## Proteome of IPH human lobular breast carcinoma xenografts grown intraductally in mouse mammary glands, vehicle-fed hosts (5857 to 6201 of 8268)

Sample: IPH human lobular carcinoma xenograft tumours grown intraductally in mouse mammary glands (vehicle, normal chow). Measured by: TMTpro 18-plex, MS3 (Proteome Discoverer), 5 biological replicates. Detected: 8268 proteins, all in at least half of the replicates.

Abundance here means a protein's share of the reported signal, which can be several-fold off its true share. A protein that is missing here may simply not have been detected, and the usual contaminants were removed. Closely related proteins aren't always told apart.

- Coiled-coil domain-containing protein 174 (CCDC174) from Homo sapiens  25 ppm
- G-protein coupled receptor-associated protein LMBRD2 (LMBRD2) from Homo sapiens  25 ppm
- 5'-AMP-activated protein kinase subunit gamma-1 (Prkag1) from Mus musculus  25 ppm
- CTP synthase 1 (Ctps1) from Mus musculus  25 ppm
- Calcium channel flower homolog (CACFD1) from Homo sapiens  25 ppm
- Endoplasmic reticulum-Golgi intermediate compartment protein 3 (ERGIC3) from Homo sapiens  25 ppm
- Mitochondrial carrier homolog 1 (MTCH1) from Homo sapiens  25 ppm
- Ribitol-5-phosphate xylosyltransferase 1 (RXYLT1) from Homo sapiens  25 ppm
- NADH dehydrogenase [ubiquinone] 1 alpha subcomplex subunit 2 (Ndufa2) from Mus musculus  25 ppm
- RNA polymerase I-specific transcription initiation factor RRN3 (RRN3) from Homo sapiens  25 ppm
- Mitochondrial import inner membrane translocase subunit Tim13 (Timm13) from Mus musculus  25 ppm
- c-Myc-binding protein (Mycbp) from Mus musculus  25 ppm
- COMM domain-containing protein 9 (COMMD9) from Homo sapiens  25 ppm
- Syntaxin-2 (Stx2) from Mus musculus  25 ppm
- Prostamide/prostaglandin F synthase (Prxl2b) from Mus musculus  25 ppm
- 1,4-alpha-glucan-branching enzyme (GBE1) from Homo sapiens  25 ppm
- Ubiquitin-like modifier-activating enzyme 5 (Uba5) from Mus musculus  24 ppm
- Signal-induced proliferation-associated protein 1 (SIPA1) from Homo sapiens  24 ppm
- Elongation factor G, mitochondrial (Gfm1) from Mus musculus  24 ppm
- BolA-like protein 2 (Bola2) from Mus musculus  24 ppm
- Rho-related GTP-binding protein RhoC (RHOC) from Homo sapiens  24 ppm
- Methionine-R-sulfoxide reductase B3, mitochondrial (Msrb3) from Mus musculus  24 ppm
- Epidermal growth factor receptor kinase substrate 8 (Eps8) from Mus musculus  24 ppm
- Protein RCC2 (Rcc2) from Mus musculus  24 ppm
- Retrovirus-related Env polyprotein from Fv-4 locus (Fv4) from Mus musculus  24 ppm
- Golgin subfamily A member 5 (Golga5) from Mus musculus  24 ppm
- Zinc finger C2HC domain-containing protein 1A (ZC2HC1A) from Homo sapiens  24 ppm
- Cullin-2 (CUL2) from Homo sapiens  24 ppm
- Calpain small subunit 1 (CAPNS1) from Homo sapiens  24 ppm
- Leukemia inhibitory factor receptor (Lifr) from Mus musculus  24 ppm
- FAST kinase domain-containing protein 1, mitochondrial (FASTKD1) from Homo sapiens  24 ppm
- E1A-binding protein p400 (EP400) from Homo sapiens  24 ppm
- RNA binding motif protein, X-linked-like-1 (Rbmxl1) from Mus musculus  24 ppm
- Centrin-2 (Cetn2) from Mus musculus  24 ppm
- 5'-3' exonuclease PLD3 (Pld3) from Mus musculus  24 ppm
- Peptidyl-prolyl cis-trans isomerase FKBP5 (Fkbp5) from Mus musculus  24 ppm
- Syntaxin-4 (STX4) from Homo sapiens  24 ppm
- Peflin (Pef1) from Mus musculus  24 ppm
- Ubiquitin carboxyl-terminal hydrolase isozyme L5 (UCHL5) from Homo sapiens  24 ppm
- Torsin-1A-interacting protein 2 (Tor1aip2) from Mus musculus  24 ppm
- Pre-mRNA-splicing factor 18 (Prpf18) from Mus musculus  24 ppm
- PRKCA-binding protein (Pick1) from Mus musculus  24 ppm
- Selenide, water dikinase 1 (Sephs1) from Mus musculus  24 ppm
- Methionine adenosyltransferase 2 subunit beta (Mat2b) from Mus musculus  24 ppm
- NEDD8-conjugating enzyme UBE2F (UBE2F) from Homo sapiens  24 ppm
- Dynein axonemal assembly factor 10 (DNAAF10) from Homo sapiens  24 ppm
- Phosphopantothenate--cysteine ligase (Ppcs) from Mus musculus  24 ppm
- Polypyrimidine tract-binding protein 3 (PTBP3) from Homo sapiens  24 ppm
- ADP-ribosylation factor-binding protein GGA2 (GGA2) from Homo sapiens  24 ppm
- Lipase maturation factor 2 (LMF2) from Homo sapiens  24 ppm
- Alpha-1-antichymotrypsin (SERPINA3) from Homo sapiens  24 ppm
- Transcobalamin-2 (Tcn2) from Mus musculus  24 ppm
- Chondroitin sulfate N-acetylgalactosaminyltransferase 2 (CSGALNACT2) from Homo sapiens  24 ppm
- Myosin-14 (Myh14) from Mus musculus  24 ppm
- Carboxypeptidase M (Cpm) from Mus musculus  24 ppm
- Non-selective voltage-gated ion channel VDAC3 (VDAC3) from Homo sapiens  24 ppm
- Testis-specific Y-encoded-like protein 1 (TSPYL1) from Homo sapiens  24 ppm
- Nucleolar protein 3 (Nol3) from Mus musculus  24 ppm
- Sec1 family domain-containing protein 1 (Scfd1) from Mus musculus  24 ppm
- Paxillin (PXN) from Homo sapiens  24 ppm
- Eukaryotic translation initiation factor 2 subunit 1 (Eif2s1) from Mus musculus  24 ppm
- DNA-directed RNA polymerase II subunit GRINL1A, isoforms 4/5 (POLR2M) from Homo sapiens  24 ppm
- V-type proton ATPase catalytic subunit A (ATP6V1A) from Homo sapiens  24 ppm
- Histone deacetylase 11 (Hdac11) from Mus musculus  24 ppm
- (Lyso)-N-acylphosphatidylethanolamine lipase (Abhd4) from Mus musculus  24 ppm
- DnaJ homolog subfamily C member 10 (Dnajc10) from Mus musculus  24 ppm
- Myosin light chain 6B (MYL6B) from Homo sapiens  24 ppm
- Epsilon-sarcoglycan (Sgce) from Mus musculus  24 ppm
- Acyl-coenzyme A thioesterase MBLAC2 (MBLAC2) from Homo sapiens  24 ppm
- Eukaryotic translation initiation factor 4E transporter (EIF4ENIF1) from Homo sapiens  24 ppm
- Single-stranded DNA-binding protein, mitochondrial (Ssbp1) from Mus musculus  24 ppm
- PHD finger protein 12 (PHF12) from Homo sapiens  24 ppm
- Ethanolamine kinase 2 (ETNK2) from Homo sapiens  24 ppm
- Structural maintenance of chromosomes protein 6 (SMC6) from Homo sapiens  24 ppm
- DnaJ homolog subfamily B member 2 (DNAJB2) from Homo sapiens  24 ppm
- TOM1-like protein 1 (TOM1L1) from Homo sapiens  24 ppm
- Zinc finger CCCH domain-containing protein 8 (ZC3H8) from Homo sapiens  24 ppm
- N-alpha-acetyltransferase 30 (NAA30) from Homo sapiens  24 ppm
- Zinc finger CCCH domain-containing protein 13 (ZC3H13) from Homo sapiens  24 ppm
- Myopalladin (Mypn) from Mus musculus  24 ppm
- Nucleolar GTP-binding protein 2 (GNL2) from Homo sapiens  24 ppm
- Integrator complex subunit 1 (INTS1) from Homo sapiens  24 ppm
- Transmembrane protein 223 (TMEM223) from Homo sapiens  24 ppm
- Ribosomal L1 domain-containing protein 1 (Rsl1d1) from Mus musculus  24 ppm
- Origin recognition complex subunit 3 (ORC3) from Homo sapiens  24 ppm
- F-box only protein 38 (FBXO38) from Homo sapiens  24 ppm
- Glycylpeptide N-tetradecanoyltransferase 2 (Nmt2) from Mus musculus  24 ppm
- Regulator of MON1-CCZ1 complex (Rmc1) from Mus musculus  24 ppm
- Serine/threonine-protein kinase tousled-like 1 (TLK1) from Homo sapiens  24 ppm
- Pyruvate kinase PKLR (Pklr) from Mus musculus  24 ppm
- Eukaryotic translation elongation factor 1 epsilon-1 (Eef1e1) from Mus musculus  24 ppm
- Alpha-methylacyl-CoA racemase (AMACR) from Homo sapiens  24 ppm
- Paxillin (Pxn) from Mus musculus  24 ppm
- CCAAT/enhancer-binding protein zeta (CEBPZ) from Homo sapiens  24 ppm
- Metalloreductase STEAP2 (STEAP2) from Homo sapiens  24 ppm
- Lysophospholipase-like protein 1 (LYPLAL1) from Homo sapiens  24 ppm
- RNA-binding protein Nova-2 (Nova2) from Mus musculus  24 ppm
- N(6)-adenosine-methyltransferase non-catalytic subunit METTL14 (Mettl14) from Mus musculus  24 ppm
- Nuclear factor NF-kappa-B p100 subunit (NFKB2) from Homo sapiens  24 ppm
- Bromodomain-containing protein 4 (BRD4) from Homo sapiens  24 ppm
- DNA-directed RNA polymerase I subunit RPA49 (POLR1E) from Homo sapiens  24 ppm
- Neurobeachin-like protein 1 (NBEAL1) from Homo sapiens  24 ppm
- Guanine nucleotide-binding protein subunit alpha-11 (Gna11) from Mus musculus  24 ppm
- Adenylate cyclase type 6 (ADCY6) from Homo sapiens  24 ppm
- Multifunctional procollagen lysine hydroxylase and glycosyltransferase LH3 (Plod3) from Mus musculus  24 ppm
- Solute carrier family 2, facilitated glucose transporter member 1 (SLC2A1) from Homo sapiens  24 ppm
- Nuclear receptor-interacting protein 2 (Nrip2) from Mus musculus  24 ppm
- Son of sevenless homolog 2 (SOS2) from Homo sapiens  24 ppm
- Pyridoxal kinase (Pdxk) from Mus musculus  23 ppm
- Glutathione hydrolase 5 proenzyme (Ggt5) from Mus musculus  23 ppm
- HLA class I histocompatibility antigen, alpha chain E (HLA-E) from Homo sapiens  23 ppm
- Adaptin ear-binding coat-associated protein 1 (NECAP1) from Homo sapiens  23 ppm
- ATP-binding cassette sub-family B member 6 (Abcb6) from Mus musculus  23 ppm
- SAP domain-containing ribonucleoprotein (Sarnp) from Mus musculus  23 ppm
- Protein CASC3 (CASC3) from Homo sapiens  23 ppm
- Zinc finger protein 131 (ZNF131) from Homo sapiens  23 ppm
- Oxaloacetate tautomerase FAHD1, mitochondrial (Fahd1) from Mus musculus  23 ppm
- Myomesin-2 (MYOM2) from Homo sapiens  23 ppm
- Phosphatidylinositol 4-phosphate 5-kinase type-1 gamma (Pip5k1c) from Mus musculus  23 ppm
- Pre-mRNA-splicing factor SLU7 (SLU7) from Homo sapiens  23 ppm
- Cartilage-associated protein (CRTAP) from Homo sapiens  23 ppm
- Carboxypeptidase Q (Cpq) from Mus musculus  23 ppm
- Cathepsin B (CTSB) from Homo sapiens  23 ppm
- Cystathionine gamma-lyase (Cth) from Mus musculus  23 ppm
- cAMP-dependent protein kinase inhibitor alpha (Pkia) from Mus musculus  23 ppm
- Phosphofurin acidic cluster sorting protein 1 (PACS1) from Homo sapiens  23 ppm
- Glucocorticoid-induced transcript 1 protein (GLCCI1) from Homo sapiens  23 ppm
- Dedicator of cytokinesis protein 7 (Dock7) from Mus musculus  23 ppm
- Cytidine deaminase (Cda) from Mus musculus  23 ppm
- Mitochondrial tRNA methylthiotransferase CDK5RAP1 (CDK5RAP1) from Homo sapiens  23 ppm
- Serpin B8 (Serpinb8) from Mus musculus  23 ppm
- Nucleoporin p58/p45 (NUP58) from Homo sapiens  23 ppm
- Tyrosine-protein phosphatase non-receptor type 23 (Ptpn23) from Mus musculus  23 ppm
- Ribosomal protein S6 kinase beta-1 (RPS6KB1) from Homo sapiens  23 ppm
- Diacylglycerol kinase alpha (DGKA) from Homo sapiens  23 ppm
- Nucleolar protein 14 (NOP14) from Homo sapiens  23 ppm
- Sec1 family domain-containing protein 2 (Scfd2) from Mus musculus  23 ppm
- Phosphatidylinositol transfer protein alpha isoform (Pitpna) from Mus musculus  23 ppm
- Glutamine-dependent NAD(+) synthetase (NADSYN1) from Homo sapiens  23 ppm
- 26S proteasome non-ATPase regulatory subunit 6 (PSMD6) from Homo sapiens  23 ppm
- Programmed cell death protein 2-like (PDCD2L) from Homo sapiens  23 ppm
- Ubiquitin-conjugating enzyme E2 variant 1 (Ube2v1) from Mus musculus  23 ppm
- Bcl-2 homologous antagonist/killer (Bak1) from Mus musculus  23 ppm
- 1-acyl-sn-glycerol-3-phosphate acyltransferase gamma (AGPAT3) from Homo sapiens  23 ppm
- CDP-diacylglycerol--glycerol-3-phosphate 3-phosphatidyltransferase, mitochondrial (PGS1) from Homo sapiens  23 ppm
- NFATC2-interacting protein (NFATC2IP) from Homo sapiens  23 ppm
- Phosphoribosyl pyrophosphate synthase-associated protein 2 (Prpsap2) from Mus musculus  23 ppm
- Na(+)/H(+) exchange regulatory cofactor NHE-RF2 (Nherf2) from Mus musculus  23 ppm
- Alpha-endosulfine (ENSA) from Homo sapiens  23 ppm
- B-cell lymphoma/leukemia 10 (BCL10) from Homo sapiens  23 ppm
- Unconventional myosin-VI (Myo6) from Mus musculus  23 ppm
- N-alpha-acetyltransferase 16, NatA auxiliary subunit (NAA16) from Homo sapiens  23 ppm
- Adenosine kinase (Adk) from Mus musculus  23 ppm
- Serine incorporator 3 (Serinc3) from Mus musculus  23 ppm
- Large ribosomal subunit protein uL11m (Mrpl11) from Mus musculus  23 ppm
- NADH dehydrogenase [ubiquinone] iron-sulfur protein 8, mitochondrial (Ndufs8) from Mus musculus  23 ppm
- CD81 antigen (CD81) from Homo sapiens  23 ppm
- Dynamin-like GTPase OPA1, mitochondrial (Opa1) from Mus musculus  23 ppm
- NADH dehydrogenase [ubiquinone] 1 alpha subcomplex subunit 6 (Ndufa6) from Mus musculus  23 ppm
- Arsenite methyltransferase (AS3MT) from Homo sapiens  23 ppm
- Cell division cycle protein 23 homolog (CDC23) from Homo sapiens  23 ppm
- Microtubule-associated tumor suppressor 1 homolog (Mtus1) from Mus musculus  23 ppm
- PC4 and SFRS1-interacting protein (Psip1) from Mus musculus  23 ppm
- Probable cytosolic iron-sulfur protein assembly protein CIAO1 (Ciao1) from Mus musculus  23 ppm
- Protein 4.1 (EPB41) from Homo sapiens  23 ppm
- Protein angel homolog 2 (Angel2) from Mus musculus  23 ppm
- Serine/threonine-protein kinase LMTK2 (LMTK2) from Homo sapiens  23 ppm
- Calsyntenin-1 (CLSTN1) from Homo sapiens  23 ppm
- RING finger protein 141 (Rnf141) from Mus musculus  23 ppm
- Caspase-7 (Casp7) from Mus musculus  23 ppm
- Cyclin-dependent kinase 4 inhibitor C (Cdkn2c) from Mus musculus  23 ppm
- Cytochrome c oxidase subunit NDUFA4 (Ndufa4) from Mus musculus  23 ppm
- Cofilin-2 (CFL2) from Homo sapiens  23 ppm
- ADP-ribosylation factor GTPase-activating protein 2 (ARFGAP2) from Homo sapiens  23 ppm
- Alanine aminotransferase 2 (Gpt2) from Mus musculus  23 ppm
- Nuclear receptor-binding protein 2 (NRBP2) from Homo sapiens  23 ppm
- Atypical kinase COQ8A, mitochondrial (COQ8A) from Homo sapiens  23 ppm
- Ubiquitin-like protein 5 (UBL5) from Homo sapiens  23 ppm
- Spliceosome-associated protein CWC27 homolog (Cwc27) from Mus musculus  23 ppm
- Asparagine synthetase [glutamine-hydrolyzing] (Asns) from Mus musculus  23 ppm
- Regulation of nuclear pre-mRNA domain-containing protein 1A (Rprd1a) from Mus musculus  23 ppm
- Peptidyl-tRNA hydrolase 2, mitochondrial (Ptrh2) from Mus musculus  23 ppm
- Beta-arrestin-1 (ARRB1) from Homo sapiens  23 ppm
- Putative helicase MOV-10 (Mov10) from Mus musculus  23 ppm
- Chromodomain-helicase-DNA-binding protein 8 (CHD8) from Homo sapiens  23 ppm
- Probable ATP-dependent RNA helicase DDX56 (DDX56) from Homo sapiens  23 ppm
- D-2-hydroxyglutarate dehydrogenase, mitochondrial (D2HGDH) from Homo sapiens  23 ppm
- NK-tumor recognition protein (NKTR) from Homo sapiens  23 ppm
- Phospholipid-transporting ATPase IG (ATP11C) from Homo sapiens  23 ppm
- Lysosomal acid lipase/cholesteryl ester hydrolase (Lipa) from Mus musculus  23 ppm
- Immunity-related GTPase family M protein 1 (Irgm1) from Mus musculus  23 ppm
- Serine/threonine-protein phosphatase 2A 65 kDa regulatory subunit A beta isoform (Ppp2r1b) from Mus musculus  22 ppm
- Drebrin (Dbn1) from Mus musculus  22 ppm
- F-box only protein 2 (FBXO2) from Homo sapiens  22 ppm
- Tricarboxylate transport protein, mitochondrial (Slc25a1) from Mus musculus  22 ppm
- Ephrin type-B receptor 4 (EPHB4) from Homo sapiens  22 ppm
- Immunoglobulin superfamily member 3 (IGSF3) from Homo sapiens  22 ppm
- Myeloid-associated differentiation marker (Myadm) from Mus musculus  22 ppm
- Small glutamine-rich tetratricopeptide repeat-containing protein alpha (Sgta) from Mus musculus  22 ppm
- NAD(+) hydrolase SARM1 (SARM1) from Homo sapiens  22 ppm
- Annexin A9 (ANXA9) from Homo sapiens  22 ppm
- Protein transport protein Sec23A (Sec23a) from Mus musculus  22 ppm
- Very-long-chain enoyl-CoA reductase (TECR) from Homo sapiens  22 ppm
- Acyl-coenzyme A synthetase ACSM3, mitochondrial (ACSM3) from Homo sapiens  22 ppm
- Di-N-acetylchitobiase (CTBS) from Homo sapiens  22 ppm
- Mitochondrial thiamine pyrophosphate carrier (SLC25A19) from Homo sapiens  22 ppm
- Complement factor D (Cfd) from Mus musculus  22 ppm
- Acyl-CoA dehydrogenase family member 11 (Acad11) from Mus musculus  22 ppm
- Protein N-terminal asparagine amidohydrolase (Ntan1) from Mus musculus  22 ppm
- E3 ubiquitin-protein ligase UHRF2 (UHRF2) from Homo sapiens  22 ppm
- Protein O-linked-mannose beta-1,2-N-acetylglucosaminyltransferase 1 (POMGNT1) from Homo sapiens  22 ppm
- Macrophage-capping protein (Capg) from Mus musculus  22 ppm
- Sorbin and SH3 domain-containing protein 1 (SORBS1) from Homo sapiens  22 ppm
- NAD-dependent protein deacetylase sirtuin-2 (Sirt2) from Mus musculus  22 ppm
- DNA polymerase iota (POLI) from Homo sapiens  22 ppm
- E3 ubiquitin-protein ligase MIB1 (Mib1) from Mus musculus  22 ppm
- Translin-associated protein X (Tsnax) from Mus musculus  22 ppm
- Mitochondrial import inner membrane translocase subunit TIM44 (Timm44) from Mus musculus  22 ppm
- Microtubule-associated protein 1A (Map1a) from Mus musculus  22 ppm
- Ubiquitin-associated protein 2 (UBAP2) from Homo sapiens  22 ppm
- KN motif and ankyrin repeat domain-containing protein 3 (Kank3) from Mus musculus  22 ppm
- Signal peptidase complex subunit 2 (SPCS2) from Homo sapiens  22 ppm
- N-acetyllactosaminide beta-1,3-N-acetylglucosaminyltransferase 2 (B3GNT2) from Homo sapiens  22 ppm
- Synaptopodin-2 (SYNPO2) from Homo sapiens  22 ppm
- Monoglyceride lipase (MGLL) from Homo sapiens  22 ppm
- Galactose mutarotase (Galm) from Mus musculus  22 ppm
- Myosin-11 (MYH11) from Homo sapiens  22 ppm
- Phosphoserine aminotransferase (Psat1) from Mus musculus  22 ppm
- Luc7-like protein 3 (LUC7L3) from Homo sapiens  22 ppm
- Cell cycle checkpoint control protein RAD9A (RAD9A) from Homo sapiens  22 ppm
- Pantothenate kinase 2, mitochondrial (PANK2) from Homo sapiens  22 ppm
- Trafficking protein particle complex subunit 12 (TRAPPC12) from Homo sapiens  22 ppm
- Anaphase-promoting complex subunit CDC26 (CDC26) from Homo sapiens  22 ppm
- Gamma-aminobutyric acid receptor-associated protein-like 2 (GABARAPL2) from Homo sapiens  22 ppm
- Protein SON (Son) from Mus musculus  22 ppm
- Fibulin-2 (Fbln2) from Mus musculus  22 ppm
- Cysteine--tRNA ligase, cytoplasmic (Cars1) from Mus musculus  22 ppm
- Bridge-like lipid transfer protein family member 2 (BLTP2) from Homo sapiens  22 ppm
- Solute carrier family 38 member 10 (Slc38a10) from Mus musculus  22 ppm
- Integrator complex subunit 11 (INTS11) from Homo sapiens  22 ppm
- BTB/POZ domain-containing adapter for CUL3-mediated RhoA degradation protein 3 (Kctd10) from Mus musculus  22 ppm
- Riboflavin kinase (RFK) from Homo sapiens  22 ppm
- Nucleophosmin (Npm1) from Mus musculus  22 ppm
- Fibronectin (FN1) from Homo sapiens  22 ppm
- Haloacid dehalogenase-like hydrolase domain-containing protein 2 (Hdhd2) from Mus musculus  22 ppm
- NAD-capped RNA hydrolase NUDT12 (Nudt12) from Mus musculus  22 ppm
- Plastin-1 (PLS1) from Homo sapiens  22 ppm
- Protein farnesyltransferase/geranylgeranyltransferase type-1 subunit alpha (Fnta) from Mus musculus  22 ppm
- Probable E3 ubiquitin-protein ligase HECTD4 (HECTD4) from Homo sapiens  22 ppm
- Splicing factor, proline- and glutamine-rich (Sfpq) from Mus musculus  22 ppm
- Sodium/potassium-transporting ATPase subunit alpha-3 (ATP1A3) from Homo sapiens  22 ppm
- Protein cordon-bleu (COBL) from Homo sapiens  22 ppm
- General transcription factor IIH subunit 4 (Gtf2h4) from Mus musculus  22 ppm
- Uveal autoantigen with coiled-coil domains and ankyrin repeats (Uaca) from Mus musculus  22 ppm
- Lysophospholipase D GDPD3 (GDPD3) from Homo sapiens  22 ppm
- Cerebral cavernous malformations 2 protein (CCM2) from Homo sapiens  22 ppm
- 26S proteasome non-ATPase regulatory subunit 11 (PSMD11) from Homo sapiens  22 ppm
- Arf-GAP with coiled-coil, ANK repeat and PH domain-containing protein 2 (ACAP2) from Homo sapiens  22 ppm
- BLOC-1-related complex subunit 7 (BORCS7) from Homo sapiens  22 ppm
- Di-N-acetylchitobiase (Ctbs) from Mus musculus  22 ppm
- Suppressor of tumorigenicity 14 protein (ST14) from Homo sapiens  22 ppm
- Muscleblind-like protein 1 (MBNL1) from Homo sapiens  22 ppm
- MAP kinase-activated protein kinase 3 (Mapkapk3) from Mus musculus  22 ppm
- Endoplasmic reticulum transmembrane helix translocase (Atp13a1) from Mus musculus  22 ppm
- Large ribosomal subunit protein uL14m (MRPL14) from Homo sapiens  22 ppm
- Proteasome activator complex subunit 2 (Psme2) from Mus musculus  22 ppm
- Hephaestin (Heph) from Mus musculus  22 ppm
- TAR DNA-binding protein 43 (TARDBP) from Homo sapiens  22 ppm
- Glutathione S-transferase Mu 5 (Gstm5) from Mus musculus  22 ppm
- Procathepsin L (Ctsl) from Mus musculus  22 ppm
- Inosine triphosphate pyrophosphatase (ITPA) from Homo sapiens  21 ppm
- Pleckstrin homology domain-containing family F member 2 (PLEKHF2) from Homo sapiens  21 ppm
- Tyrosine-protein kinase Fer (Fer) from Mus musculus  21 ppm
- Mannose-P-dolichol utilization defect 1 protein (MPDU1) from Homo sapiens  21 ppm
- Nuclear cap-binding protein subunit 2 (NCBP2) from Homo sapiens  21 ppm
- Adenosine 3'-phospho 5'-phosphosulfate transporter 1 (SLC35B2) from Homo sapiens  21 ppm
- Cerebral dopamine neurotrophic factor (CDNF) from Homo sapiens  21 ppm
- Dolichol-phosphate mannosyltransferase subunit 1 (DPM1) from Homo sapiens  21 ppm
- Membrane-associated phosphatidylinositol transfer protein 1 (PITPNM1) from Homo sapiens  21 ppm
- Formin-like protein 2 (Fmnl2) from Mus musculus  21 ppm
- Plakophilin-2 (PKP2) from Homo sapiens  21 ppm
- Villin-1 (VIL1) from Homo sapiens  21 ppm
- Cell death regulator Aven (AVEN) from Homo sapiens  21 ppm
- Annexin A11 (Anxa11) from Mus musculus  21 ppm
- Prolyl endopeptidase FAP (Fap) from Mus musculus  21 ppm
- Protein timeless homolog (TIMELESS) from Homo sapiens  21 ppm
- MAP kinase-activated protein kinase 2 (MAPKAPK2) from Homo sapiens  21 ppm
- Pseudouridylate synthase TRUB1 (TRUB1) from Homo sapiens  21 ppm
- U5 small nuclear ribonucleoprotein 40 kDa protein (SNRNP40) from Homo sapiens  21 ppm
- Stromelysin-1 (Mmp3) from Mus musculus  21 ppm
- HEAT repeat-containing protein 5A (HEATR5A) from Homo sapiens  21 ppm
- Microtubule nucleation factor SSNA1 (Ssna1) from Mus musculus  21 ppm
- Signal transducer and activator of transcription 5B (STAT5B) from Homo sapiens  21 ppm
- cAMP-dependent protein kinase catalytic subunit alpha (Prkaca) from Mus musculus  21 ppm
- WD repeat-containing protein 7 (WDR7) from Homo sapiens  21 ppm
- Prostaglandin F2 receptor negative regulator (PTGFRN) from Homo sapiens  21 ppm
- Multiple coagulation factor deficiency protein 2 (MCFD2) from Homo sapiens  21 ppm
- Inositol polyphosphate-5-phosphatase A (INPP5A) from Homo sapiens  21 ppm
- F-box only protein 3 (FBXO3) from Homo sapiens  21 ppm
- Target of EGR1 protein 1 (TOE1) from Homo sapiens  21 ppm
- Tubulin beta-4A chain (TUBB4A) from Homo sapiens  21 ppm
- Sulfotransferase 1A1 (SULT1A1) from Homo sapiens  21 ppm
- NADPH oxidase 2 (Cybb) from Mus musculus  21 ppm
- Phospholipid transfer protein (Pltp) from Mus musculus  21 ppm
- T-box transcription factor TBX3 (TBX3) from Homo sapiens  21 ppm
- Histone deacetylase 3 (HDAC3) from Homo sapiens  21 ppm
- Metallothionein-2 (MT2A) from Homo sapiens  21 ppm
- Transforming acidic coiled-coil-containing protein 3 (TACC3) from Homo sapiens  21 ppm
- Protein polybromo-1 (PBRM1) from Homo sapiens  21 ppm
- HAUS augmin-like complex subunit 1 (HAUS1) from Homo sapiens  21 ppm
- Chromodomain-helicase-DNA-binding protein 3 (CHD3) from Homo sapiens  21 ppm
- Selenide, water dikinase 2 (SEPHS2) from Homo sapiens  21 ppm
- Iron-sulfur cluster assembly 2 homolog, mitochondrial (ISCA2) from Homo sapiens  21 ppm
- MTOR-associated protein MEAK7 (MEAK7) from Homo sapiens  21 ppm
- Nuclear distribution protein nudE-like 1 (NDEL1) from Homo sapiens  21 ppm
- Dedicator of cytokinesis protein 9 (Dock9) from Mus musculus  21 ppm
- Small kinetochore-associated protein (KNSTRN) from Homo sapiens  21 ppm
- Dedicator of cytokinesis protein 2 (Dock2) from Mus musculus  21 ppm
- Neurobeachin (NBEA) from Homo sapiens  21 ppm
- Transmembrane prolyl 4-hydroxylase (P4HTM) from Homo sapiens  21 ppm
- Adenosine 5'-monophosphoramidase HINT3 (Hint3) from Mus musculus  21 ppm
- Integrin beta-5 (ITGB5) from Homo sapiens  21 ppm
- Protein FRG1 (FRG1) from Homo sapiens  21 ppm
- Intraflagellar transport protein 25 homolog (Ift25) from Mus musculus  21 ppm
- Tight junction protein 1 (TJP1) from Homo sapiens  21 ppm
- Coatomer subunit zeta-2 (Copz2) from Mus musculus  21 ppm
- Nucleosome assembly protein 1-like 5 (NAP1L5) from Homo sapiens  21 ppm
- Unconventional myosin-Ig (Myo1g) from Mus musculus  21 ppm
- Septin-9 (Septin9) from Mus musculus  21 ppm
- Vacuolar protein sorting-associated protein 37C (VPS37C) from Homo sapiens  21 ppm
- Nuclear RNA export factor 1 (NXF1) from Homo sapiens  21 ppm
- Importin-8 (IPO8) from Homo sapiens  21 ppm
- Dynamin-1-like protein (Dnm1l) from Mus musculus  21 ppm
- Serine/threonine-protein kinase 25 (STK25) from Homo sapiens  21 ppm
- Protein S100-A16 (S100a16) from Mus musculus  21 ppm
- Tight junction protein 1 (Tjp1) from Mus musculus  21 ppm
- Filamin-binding LIM protein 1 (Fblim1) from Mus musculus  21 ppm
- H-2 class I histocompatibility antigen, Q10 alpha chain (H2-Q10) from Mus musculus  21 ppm
- Biotinidase (Btd) from Mus musculus  21 ppm
- Quinone oxidoreductase-like protein 2 (Cryzl2) from Mus musculus  21 ppm
- Glutathione S-transferase theta-2B (GSTT2B) from Homo sapiens  21 ppm
- Complement C1r-A subcomponent (C1ra) from Mus musculus  21 ppm
- Autophagy-related protein 16-1 (ATG16L1) from Homo sapiens  21 ppm
- SWI/SNF-related matrix-associated actin-dependent regulator of chromatin subfamily D member 2 (Smarcd2) from Mus musculus  21 ppm
- Ras-related protein Rab-20 (RAB20) from Homo sapiens  21 ppm